# Infigratinib plus afatinib versus DMSO in human ICC21 intrahepatic cholangiocarcinoma cells: polar metabolites

Patient-derived ICC21 intrahepatic cholangiocarcinoma cells were treated for 24 hours with 100 nM infigratinib together with 100 nM afatinib, or with DMSO vehicle. Infigratinib is a selective inhibitor of the FGFR1–3 receptor tyrosine kinases. Afatinib irreversibly inhibits EGFR and other ERBB-family receptors. Polar metabolites were measured by hydrophilic-interaction liquid chromatography–mass spectrometry.

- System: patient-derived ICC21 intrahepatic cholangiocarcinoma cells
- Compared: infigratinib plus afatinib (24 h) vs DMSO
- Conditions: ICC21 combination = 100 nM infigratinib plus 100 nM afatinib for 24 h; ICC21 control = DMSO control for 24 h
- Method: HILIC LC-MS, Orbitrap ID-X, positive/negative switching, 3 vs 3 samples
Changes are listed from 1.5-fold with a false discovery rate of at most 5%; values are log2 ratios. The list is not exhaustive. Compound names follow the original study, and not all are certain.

Of 87 compounds tested, 1 was higher and 7 lower in “ICC21 combination” than in “ICC21 control”.

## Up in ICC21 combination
- Lysine | +0.6

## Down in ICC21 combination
- dTTP | -3.2
- 6-Phosphogluconic acid | -1.8
- Sedoheptulose 7-phosphate | -1.4
- Glyceraldehyde 3-phosphate or Dihydroxyacetone phosphate | -1.2
- Pentose phosphate | -1.1
- 3-Phosphoglyceric acid | -0.8
- Hexose phosphate | -0.8

Most of the decreases are sugar phosphates. These are intermediates of the pentose phosphate pathway (6-phosphogluconate, sedoheptulose 7-phosphate, pentose phosphates) and of glycolysis (hexose phosphate, triose phosphates, 3-phosphoglycerate), which fits reduced glucose flux. The largest drop is in dTTP, a DNA precursor, which fits slowed proliferation.